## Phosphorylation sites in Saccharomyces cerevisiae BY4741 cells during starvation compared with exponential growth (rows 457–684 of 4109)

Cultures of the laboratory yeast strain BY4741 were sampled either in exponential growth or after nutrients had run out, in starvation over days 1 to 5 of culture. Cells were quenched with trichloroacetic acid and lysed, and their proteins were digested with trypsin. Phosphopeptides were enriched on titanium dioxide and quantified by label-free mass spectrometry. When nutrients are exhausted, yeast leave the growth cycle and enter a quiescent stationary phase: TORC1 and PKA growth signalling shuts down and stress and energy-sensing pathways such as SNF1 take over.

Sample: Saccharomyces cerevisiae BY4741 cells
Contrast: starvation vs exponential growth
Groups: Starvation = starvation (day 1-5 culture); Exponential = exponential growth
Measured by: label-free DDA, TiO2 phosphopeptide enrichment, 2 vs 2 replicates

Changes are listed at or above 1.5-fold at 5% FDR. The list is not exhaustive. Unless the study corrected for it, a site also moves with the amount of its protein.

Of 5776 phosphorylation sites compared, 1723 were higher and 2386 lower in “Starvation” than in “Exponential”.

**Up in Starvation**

| gene | site | protein id | protein | fold | consistent replicates | q |
| --- | --- | --- | --- | --- | --- | --- |
| LIA1 | S126 | P47120 | Deoxyhypusine hydroxylase | 19x | 2/2 | 0.0004 |
| APA1 | T60 | P16550 | Protein APA1 | 19x | 2/2 | 0.0007 |
| CDS1 | T44 | P38221 | Phosphatidate cytidylyltransferase | 19x | 2/2 | 0.0004 |
| CST6 | T401 | P40535 | ATF/CREB activator 2 | 19x | 2/2 | 0.002 |
| SET2 | T518 | P46995 | Histone-lysine N-methyltransferase, H3 lysine-36 specific | 19x | 2/2 | 0.001 |
| TDA1 | S543 | Q03533 | Serine/threonine-protein kinase TDA1 | 19x | 2/2 | 0.001 |
| SSA1 | S495 | P10591 | Heat shock protein SSA1 | 19x | 2/2 | 0.0006 |
| MIG1 | S303 | P27705 | Regulatory protein MIG1 | 19x | 2/2 | 0.0005 |
| DPS1 | S14 | P04802 | Aspartate--tRNA ligase, cytoplasmic | 19x | 2/2 | 0.0005 |
| PIN4 | S640 | P34217 | RNA-binding protein PIN4 | 19x | 2/2 | 0.004 |
| YAT2 | S786 | P40017 | Carnitine O-acetyltransferase YAT2 | 19x | 2/2 | 0.0005 |
| DUF1 | S669 | Q99247 | DUB-associated factor 1 | 18x | 2/2 | 0.001 |
| ABP1 | S383 | P15891 | Actin-binding protein | 18x | 2/2 | 0.0005 |
| SRP101 | S235 | P32916 | Signal recognition particle receptor subunit alpha homolog | 18x | 2/2 | 0.002 |
| REG1 | S980 | Q00816 | Resistance to glucose repression protein 1 | 18x | 2/2 | 0.002 |
| HAP2 | T265 | P06774 | Transcriptional activator HAP2 | 18x | 2/2 | 0.0004 |
| YRB2 | S14 | P40517 | Ran-specific GTPase-activating protein 2 | 18x | 2/2 | 0.0006 |
| PFK2 | S163 | P16862 | ATP-dependent 6-phosphofructokinase subunit beta | 18x | 2/2 | 0.0004 |
| CMK1 | S349 | P27466 | Calcium/calmodulin-dependent protein kinase I | 18x | 2/2 | 0.0004 |
| AMS1 | S68 | P22855 | Alpha-mannosidase | 18x | 2/2 | 0.0005 |
| PSK1 | S626 | P31374 | Serine/threonine-protein kinase PSK1 | 18x | 2/2 | 0.002 |
| RSC2 | T249 | Q06488 | Chromatin structure-remodeling complex subunit RSC2 | 18x | 2/2 | 0.0009 |
| VNX1 | S110 | P42839 | Low affinity vacuolar monovalent cation/H(+) antiporter | 18x | 2/2 | 0.001 |
| CYS4 | S424 | P32582 | Cystathionine beta-synthase | 18x | 2/2 | 0.0005 |
| CAB3 | S81 | P36076 | Coenzyme A biosynthesis protein 3 | 17x | 2/2 | 0.0005 |
| YPR172W | T103 | Q06608 | Pyridoxamine 5'-phosphate oxidase homolog | 17x | 2/2 | 0.0004 |
| ASK10 | S793 | P48361 | Activator of SKN7 protein 10 | 17x | 2/2 | 0.0005 |
| PMD1 | T298 | P32634 | Negative regulator of sporulation PMD1 | 17x | 2/2 | 0.0008 |
| IGD1 | S175 | P43598 | Inhibitor of glycogen debranching 1 | 17x | 2/2 | 0.0005 |
| SNU66 | T575 | Q12420 | 66 kDa U4/U6.U5 small nuclear ribonucleoprotein component | 17x | 2/2 | 0.0005 |
| DCP2 | S960 | P53550 | m7GpppN-mRNA hydrolase | 17x | 2/2 | 0.0005 |
| SPT6 | S142 | P23615 | Transcription elongation factor SPT6 | 17x | 2/2 | 0.0005 |
| ARK1 | S535 | P53974 | Actin-regulating kinase 1 | 17x | 2/2 | 0.0005 |
| PGM2 | S119 | P37012 | Phosphoglucomutase 2 | 17x | 2/2 | 0.0005 |
| GAL11 | T740 | P19659 | Mediator of RNA polymerase II transcription subunit 15 | 17x | 2/2 | 0.0009 |
| GIP2 | S221 | P40036 | GLC7-interacting protein 2 | 17x | 2/2 | 0.0004 |
| SCP160 | S63 | P06105 | Protein SCP160 | 17x | 2/2 | 0.0004 |
| YPR172W | S99 | Q06608 | Pyridoxamine 5'-phosphate oxidase homolog | 17x | 2/2 | 0.0005 |
| PFK26 | S656 | P40433 | 6-phosphofructo-2-kinase 1 | 16x | 2/2 | 0.0004 |
| HSP12 | S24 | P22943 | 12 kDa heat shock protein | 16x | 2/2 | 0.0004 |
| HIR2 | T460 | P32480 | Protein HIR2 | 16x | 2/2 | 0.0005 |
| HRK1 | S469 | Q08732 | Serine/threonine-protein kinase HRK1 | 16x | 2/2 | 0.0004 |
| SGT2 | T308 | Q12118 | Small glutamine-rich tetratricopeptide repeat-containing protein 2 | 16x | 2/2 | 0.001 |
| CAP2 | S268 | P13517 | F-actin-capping protein subunit beta | 16x | 2/2 | 0.0004 |
| PIN3 | S52 | Q06449 | [PSI+] inducibility protein 3 | 16x | 2/2 | 0.0005 |
| DCS2 | S341 | Q12123 | Inactive diphosphatase DCS2 | 16x | 2/2 | 0.0006 |
| MET2 | S255 | P08465 | Homoserine O-acetyltransferase | 16x | 2/2 | 0.0006 |
| SEC7 | S1752 | P11075 | ADP-ribosylation factor guanine nucleotide-exchange factor SEC7 | 16x | 2/2 | 0.0004 |
| DCP2 | S577 | P53550 | m7GpppN-mRNA hydrolase | 16x | 2/2 | 0.002 |
| RIA1 | S431 | P53893 | Ribosome assembly protein 1 | 16x | 2/2 | 0.001 |
| SAC6 | T103 | P32599 | Fimbrin | 16x | 2/2 | 0.0005 |
| ECM30 | S635 | Q06673 | Protein ECM30 | 16x | 2/2 | 0.0006 |
| REG1 | S346 | Q00816 | Resistance to glucose repression protein 1 | 15x | 2/2 | 0.001 |
| IGD1 | S83 | P43598 | Inhibitor of glycogen debranching 1 | 15x | 2/2 | 0.002 |
| GLO3 | S389 | P38682 | ADP-ribosylation factor GTPase-activating protein GLO3 | 15x | 2/2 | 0.0004 |
| SOL2 | S42 | P37262 | 6-phosphogluconolactonase-like protein 2 | 15x | 2/2 | 0.0005 |
| CHD1 | T1302 | P32657 | Chromo domain-containing protein 1 | 15x | 2/2 | 0.006 |
| FUN12 | T386 and/or T390 | P39730 | Eukaryotic translation initiation factor 5B | 15x | 2/2 | 0.0004 |
| YBT1 | S952 | P32386 | ATP-dependent bile acid permease | 15x | 2/2 | 0.0005 |
| LCB5 | S54 | Q06147 | Sphingoid long chain base kinase 5 | 15x | 2/2 | 0.0005 |
| VID27 | T220 | P40157 | Vacuolar import and degradation protein 27 | 15x | 2/2 | 0.002 |
| DUS3 | T237 | Q06053 | tRNA-dihydrouridine(47) synthase [NAD(P)(+)] | 15x | 2/2 | 0.0004 |
| SEG1 | S220 | Q04279 | Eisosome protein SEG1 | 15x | 2/2 | 0.0005 |
| TPS3 | T265 | P38426 | Trehalose synthase complex regulatory subunit TPS3 | 15x | 2/2 | 0.002 |
| VID27 | S762 | P40157 | Vacuolar import and degradation protein 27 | 15x | 2/2 | 0.002 |
| SRC1 | T287 | Q03707 | Inner nuclear membrane protein SRC1 | 15x | 2/2 | 0.02 |
| PSK1 | S13 | P31374 | Serine/threonine-protein kinase PSK1 | 15x | 2/2 | 0.0004 |
| CUE5 | T50 | Q08412 | Ubiquitin-binding protein CUE5 | 15x | 2/2 | 0.0005 |
| AVL9 | S560 | Q12500 | Late secretory pathway protein AVL9 | 15x | 2/2 | 0.0005 |
| HMG1 | S1048 | P12683 | 3-hydroxy-3-methylglutaryl-coenzyme A reductase 1 | 15x | 2/2 | 0.0005 |
| IGD1 | S64 | P43598 | Inhibitor of glycogen debranching 1 | 15x | 2/2 | 0.001 |
| NNK1 | S405 | P36003 | Nitrogen network kinase 1 | 14x | 2/2 | 0.001 |
| GTS1 | S237 | P40956 | Protein GTS1 | 14x | 2/2 | 0.0005 |
| ISW2 | T1079 | Q08773 | ISWI chromatin-remodeling complex ATPase ISW2 | 14x | 2/2 | 0.0005 |
| RTN2 | S242 | Q12443 | Reticulon-like protein 2 | 14x | 2/2 | 0.0009 |
| SLA1 | S340 | P32790 | Actin cytoskeleton-regulatory complex protein SLA1 | 14x | 2/2 | 0.0004 |

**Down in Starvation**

| gene | residue | protein id | protein name | fold | consistent replicates | q |
| --- | --- | --- | --- | --- | --- | --- |
| BUD3 | S1075 | P25558 | Bud site selection protein 3 | 15x | 2/2 | 0.0004 |
| DBP10 | S398 | Q12389 | ATP-dependent RNA helicase DBP10 | 15x | 2/2 | 0.002 |
| PIN4 | S466 | P34217 | RNA-binding protein PIN4 | 15x | 2/2 | 0.0004 |
| GRR1 | S199 | P24814 | SCF E3 ubiquitin ligase complex F-box protein GRR1 | 15x | 2/2 | 0.001 |
| MAP2 | T2 | P38174 | Methionine aminopeptidase 2 | 15x | 2/2 | 0.0005 |
| CNM67 | S85 | P53865 | Chaotic nuclear migration protein 67 | 15x | 2/2 | 0.0005 |
| SKT5 | S588 | P34226 | Chitin synthase regulator SKT5 | 15x | 2/2 | 0.0005 |
| LYP1 | T90 | P32487 | Lysine-specific permease | 15x | 2/2 | 0.0005 |
| SYG1 | S859 | P40528 | Protein SYG1 | 15x | 2/2 | 0.0005 |
| OPT1 | T51 | P40897 | Oligopeptide transporter 1 | 15x | 2/2 | 0.02 |
| VRP1 | S522 | P37370 | Verprolin | 15x | 2/2 | 0.0005 |
| RPL12B | S38 | P0CX54 | Large ribosomal subunit protein uL11B | 15x | 2/2 | 0.0005 |
| SKO1 | S108 | Q02100 | CRE-binding bZIP protein SKO1 | 15x | 2/2 | 0.003 |
| SLA2 | S308 | P33338 | Protein SLA2 | 15x | 2/2 | 0.0004 |
| WHI5 | S154 | Q12416 | G1-specific transcriptional repressor WHI5 | 14x | 2/2 | 0.0004 |
| NPL3 | S349 | Q01560 | Serine/arginine (SR)-type shuttling mRNA binding protein NPL3 | 14x | 2/2 | 0.0007 |
| ZEO1 | S85 | Q08245 | Protein ZEO1 | 14x | 2/2 | 0.01 |
| SYG1 | S860 | P40528 | Protein SYG1 | 14x | 2/2 | 0.0005 |
| MYO2 | S1121 | P19524 | Myosin-2 | 14x | 2/2 | 0.0006 |
| SHO1 | T184 | P40073 | High osmolarity signaling protein SHO1 | 14x | 2/2 | 0.0006 |
| KSP1 | S631 | P38691 | Serine/threonine-protein kinase KSP1 | 14x | 2/2 | 0.0008 |
| POL3 | S30 | P15436 | DNA polymerase delta catalytic subunit | 14x | 2/2 | 0.0005 |
| MTC5 | T929 | Q03897 | Maintenance of telomere capping protein 5 | 14x | 2/2 | 0.0005 |
| BIR1 | S383 | P47134 | Chromosomal passenger complex protein BIR1 | 14x | 2/2 | 0.0005 |
| DBP2 | S88 | P24783 | ATP-dependent RNA helicase DBP2 | 14x | 2/2 | 0.0006 |
| TAF4 | S36 | P50105 | Transcription initiation factor TFIID subunit 4 | 14x | 2/2 | 0.0008 |
| SPC29 | S187 | P33419 | Spindle pole component 29 | 14x | 2/2 | 0.0005 |
| KIN2 | T1031 | P13186 | Serine/threonine-protein kinase KIN2 | 14x | 2/2 | 0.0007 |
| YGL140C | S1170 | P53120 | Uncharacterized membrane protein YGL140C | 14x | 2/2 | 0.0007 |
| EDC1 | S86 | P53080 | Enhancer of mRNA-decapping protein 1 | 14x | 2/2 | 0.003 |
| LYP1 | S87 | P32487 | Lysine-specific permease | 14x | 2/2 | 0.0006 |
| REG1 | S421 | Q00816 | Resistance to glucose repression protein 1 | 14x | 2/2 | 0.001 |
| SIP1 | S200 | P32578 | SNF1 protein kinase subunit beta-1 | 14x | 2/2 | 0.0005 |
| TOD6 | S307 | P34219 | Transcriptional regulatory protein TOD6 | 14x | 2/2 | 0.001 |
| TOD6 | S329 | P34219 | Transcriptional regulatory protein TOD6 | 14x | 2/2 | 0.003 |
| PHO4 | S242 | P07270 | Phosphate system positive regulatory protein PHO4 | 14x | 2/2 | 0.03 |
| AVT4 | S71 | P50944 | Vacuolar amino acid transporter 4 | 13x | 2/2 | 0.0005 |
| ZRT2 | S170 | Q12436 | Zinc-regulated transporter 2 | 13x | 2/2 | 0.0005 |
| CHZ1 | S70 | P40019 | Histone H2A.Z-specific chaperone CHZ1 | 13x | 2/2 | 0.0005 |
| TPO4 | S602 | Q12256 | Polyamine transporter 4 | 13x | 2/2 | 0.0004 |
| SEG2 | S973 | P34250 | Eisosome protein SEG2 | 13x | 2/2 | 0.0005 |
| TOD6 | S206 | P34219 | Transcriptional regulatory protein TOD6 | 13x | 2/2 | 0.002 |
| HNM1 | S549 | P19807 | Choline transporter | 13x | 2/2 | 0.0005 |
| BOI1 | S644 | P38041 | BEM1-interacting protein 1 | 13x | 2/2 | 0.0005 |
| ECM25 | T410 | P32525 | Protein ECM25 | 13x | 2/2 | 0.0006 |
| TPO3 | S132 | Q06451 | Polyamine transporter 3 | 13x | 2/2 | 0.0004 |
| SVL3 | S471 | Q03088 | Styryl dye vacuolar localization protein 3 | 13x | 2/2 | 0.0005 |
| MLF3 | S48 | P32047 | Protein MLF3 | 13x | 2/2 | 0.0006 |
| LYP1 | S75 | P32487 | Lysine-specific permease | 13x | 2/2 | 0.0004 |
| JJJ1 | S476 | P53863 | J protein JJJ1 | 12x | 2/2 | 0.0006 |
| ZRG17 | S187 | P53735 | Protein ZRG17 | 12x | 2/2 | 0.0006 |
| ELO2 | S338 | P25358 | Fatty acid elongase 2 | 12x | 2/2 | 0.0006 |
| DOT6 | S425 | P40059 | Transcriptional regulatory protein DOT6 | 12x | 2/2 | 0.003 |
| TPO1 | S72 and/or S76 | Q07824 | Polyamine transporter 1 | 12x | 2/2 | 0.001 |
| BCK1 | S411 | Q01389 | Serine/threonine-protein kinase BCK1/SLK1/SSP31 | 12x | 2/2 | 0.0008 |
| TMC1 | S54 | Q08422 | AN1-type zinc finger protein TMC1 | 12x | 2/2 | 0.0006 |
| ALR1 | S357 | Q08269 | Magnesium transporter ALR1 | 12x | 2/2 | 0.0005 |
| SMY2 | S602 | P32909 | Protein SMY2 | 12x | 2/2 | 0.0005 |
| BEM2 | S1016 | P39960 | GTPase-activating protein BEM2/IPL2 | 12x | 2/2 | 0.0004 |
| DCP2 | S751 | P53550 | m7GpppN-mRNA hydrolase | 12x | 2/2 | 0.002 |
| SEG1 | S241 | Q04279 | Eisosome protein SEG1 | 12x | 2/2 | 0.002 |
| SKO1 | T113 | Q02100 | CRE-binding bZIP protein SKO1 | 12x | 2/2 | 0.003 |
| NTE1 | S634 | Q04958 | Lysophospholipase NTE1 | 12x | 2/2 | 0.0008 |
| STE20 | S547 | Q03497 | Serine/threonine-protein kinase STE20 | 12x | 2/2 | 0.0004 |
| VIP1 | S31 | Q06685 | Inositol hexakisphosphate and diphosphoinositol-pentakisphosphate kinase | 12x | 2/2 | 0.0004 |
| BPT1 | T934 | P14772 | Bile pigment transporter 1 | 12x | 2/2 | 0.0005 |
| IRA2 | S928 | P19158 | Inhibitory regulator protein IRA2 | 12x | 2/2 | 0.001 |
| AVT4 | S103 | P50944 | Vacuolar amino acid transporter 4 | 12x | 2/2 | 0.002 |
| BMS1 | S478 | Q08965 | Ribosome biogenesis protein BMS1 | 12x | 2/2 | 0.04 |
| MKS1 | S217 | P34072 | Negative regulator of RAS-cAMP pathway | 12x | 2/2 | 0.0009 |
| YJR098C | S60 | P47139 | Uncharacterized protein YJR098C | 12x | 2/2 | 0.002 |
| SLA1 | S454 | P32790 | Actin cytoskeleton-regulatory complex protein SLA1 | 12x | 2/2 | 0.005 |
| KSP1 | S117 | P38691 | Serine/threonine-protein kinase KSP1 | 12x | 2/2 | 0.0006 |
| YGR237C | S708 | P50089 | Uncharacterized protein YGR237C | 12x | 2/2 | 0.002 |
| PAR32 | S206 | Q12515 | Protein PAR32 | 12x | 2/2 | 0.0007 |
| PHO87 | S223 | P25360 | Inorganic phosphate transporter PHO87 | 12x | 2/2 | 0.0005 |

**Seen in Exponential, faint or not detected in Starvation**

| symbol | site | protein id | protein name | replicates detected |
| --- | --- | --- | --- | --- |
| SEC3 | S256 | P33332 | Exocyst complex component SEC3 | 2/2 |
| DRE2 | S283 | P36152 | Fe-S cluster assembly protein DRE2 | 2/2 |
| ACF4 | S74 | P47129 | Assembly-complementing factor 4 | 2/2 |
| NUP1 | S157 | P20676 | Nucleoporin NUP1 | 2/2 |
| TOD6 | S337 | P34219 | Transcriptional regulatory protein TOD6 | 2/2 |
| TFA2 | S96 | P36145 | Transcription initiation factor IIE subunit beta | 2/2 |
| RHO4 | S276 | Q00246 | GTP-binding protein RHO4 | 2/2 |
| KIN2 | S706 | P13186 | Serine/threonine-protein kinase KIN2 | 2/2 |
| HXT2 | S20 | P23585 | High-affinity glucose transporter HXT2 | 2/2 |
| SOK2 | S250 | P53438 | Protein SOK2 | 2/2 |
| YDR239C | T724 | Q03780 | Uncharacterized protein YDR239C | 2/2 |
| FIN1 | S88 | Q03898 | Filament protein FIN1 | 2/2 |
| FEN2 | S17 and/or S20 | P25621 | Pantothenate transporter FEN2 | 2/2 |
| RAD9 | T125 | P14737 | DNA repair protein RAD9 | 2/2 |
| MSB1 | S33 | P21339 | Morphogenesis-related protein MSB1 | 2/2 |
| STE2 | S326 | D6VTK4 | Pheromone alpha factor receptor | 2/2 |
| YPR148C | S314 | Q06523 | Uncharacterized protein YPR148C | 2/2 |
| HCM1 | T447 | P25364 | Forkhead transcription factor HCM1 | 2/2 |
| MRS6 | S470 | P32864 | Rab proteins geranylgeranyltransferase component A | 2/2 |
| GIN4 | S412 | Q12263 | Serine/threonine-protein kinase GIN4 | 2/2 |
| NET1 | S60 | P47035 | Nucleolar protein NET1 | 2/2 |
| HCM1 | T440 | P25364 | Forkhead transcription factor HCM1 | 2/2 |
| FKS1 | T269 and/or T272 | P38631 | 1,3-beta-glucan synthase component FKS1 | 2/2 |
| VRP1 | S709 | P37370 | Verprolin | 2/2 |
| PAL1 | S202 | Q05518 | Protein PAL1 | 2/2 |
| DOT6 | S321 | P40059 | Transcriptional regulatory protein DOT6 | 2/2 |
| SEC3 | S260 | P33332 | Exocyst complex component SEC3 | 2/2 |
| DOT6 | S318 | P40059 | Transcriptional regulatory protein DOT6 | 2/2 |
| STE20 | T573 | Q03497 | Serine/threonine-protein kinase STE20 | 2/2 |
| YDR090C | S229 | Q03193 | Uncharacterized membrane protein YDR090C | 2/2 |
| VHS2 | S330 | P40463 | Protein VHS2 | 2/2 |
| FRK1 | T209 | Q03002 | Fatty acyl-CoA synthetase and RNA processing-associated kinase 1 | 2/2 |
| YDR090C | S306 and/or S309 | Q03193 | Uncharacterized membrane protein YDR090C | 2/2 |
| NET1 | S166 | P47035 | Nucleolar protein NET1 | 2/2 |
| NET1 | S252 | P47035 | Nucleolar protein NET1 | 2/2 |
| MSN4 | S319 | P33749 | Zinc finger protein MSN4 | 2/2 |
| PIF1 | S170 | P07271 | ATP-dependent DNA helicase PIF1 | 2/2 |
| GIN4 | S409 | Q12263 | Serine/threonine-protein kinase GIN4 | 2/2 |
| FIR1 | S225 | P40020 | Factor interacting with REF2 | 2/2 |
| ORC6 | S106 | P38826 | Origin recognition complex subunit 6 | 2/2 |
| NET1 | T304 | P47035 | Nucleolar protein NET1 | 2/2 |
| NUP1 | S161 | P20676 | Nucleoporin NUP1 | 2/2 |
| HOF1 | S421 | Q05080 | Cytokinesis protein 2 | 2/2 |
| PDS1 | S185 and/or S186 | P40316 | Securin | 2/2 |
| HRP1 | S462 | Q99383 | Nuclear polyadenylated RNA-binding protein 4 | 2/2 |
| DOT6 | S491 | P40059 | Transcriptional regulatory protein DOT6 | 2/2 |
| STE2 | T329 | D6VTK4 | Pheromone alpha factor receptor | 2/2 |
| ACM1 | S31 | Q08981 | APC/C-CDH1 modulator 1 | 2/2 |
| PDS1 | S132 | P40316 | Securin | 2/2 |
| PPZ1 | T67 | P26570 | Serine/threonine-protein phosphatase PP-Z1 | 2/2 |
| CRP1 | S191 | P38845 | Cruciform DNA-recognizing protein 1 | 2/2 |
| BNI5 | S97 | P53890 | Bud neck protein 5 | 2/2 |
| NUP159 | S783 | P40477 | Nucleoporin NUP159 | 2/2 |
| AGP1 | S90 | P25376 | General amino acid permease AGP1 | 2/2 |
| TAT1 | S44 | P38085 | Valine/tyrosine/tryptophan amino-acid permease 1 | 2/2 |
| TY2B-GR2 | S424 | P0CX64 | Transposon Ty2-GR2 Gag-Pol polyprotein | 2/2 |
| BYE1 | S148 | P36106 | Transcription factor BYE1 | 2/2 |
| BUD4 | S538 | P47136 | Bud site selection protein 4 | 2/2 |
| RGP1 | S357 | P16664 | Guanine nucleotide exchange factor subunit RGP1 | 2/2 |
| BUD3 | S1501 | P25558 | Bud site selection protein 3 | 2/2 |
| BDF2 | S54 | Q07442 | Bromodomain-containing factor 2 | 2/2 |
| RAD5 | S146 | P32849 | DNA repair protein RAD5 | 2/2 |
| HXT1 | S38 | P32465 | Low-affinity glucose transporter HXT1 | 2/2 |
| BEM2 | S1026 | P39960 | GTPase-activating protein BEM2/IPL2 | 2/2 |
| BNI4 | S364 | P53858 | Protein BNI4 | 2/2 |
| BUD4 | S96 | P47136 | Bud site selection protein 4 | 2/2 |
| HIP1 | S41 | P06775 | Histidine permease | 2/2 |
| YLR413W | T655 | Q06689 | Cell membrane protein YLR413W | 2/2 |
| STB1 | S199 | P42845 | Protein STB1 | 2/2 |
| BEM3 | S324 | P32873 | GTPase-activating protein BEM3 | 2/2 |
| NET1 | S452 | P47035 | Nucleolar protein NET1 | 2/2 |
| BEM3 | S396 | P32873 | GTPase-activating protein BEM3 | 2/2 |
| RPL10 | S205 | P41805 | Large ribosomal subunit protein uL16 | 2/2 |
| SWI4 | S166 | P25302 | Regulatory protein SWI4 | 2/2 |
| CIC1 | T15 | P38779 | Proteasome-interacting protein CIC1 | 2/2 |
| HXT1 | S46 | P32465 | Low-affinity glucose transporter HXT1 | 2/2 |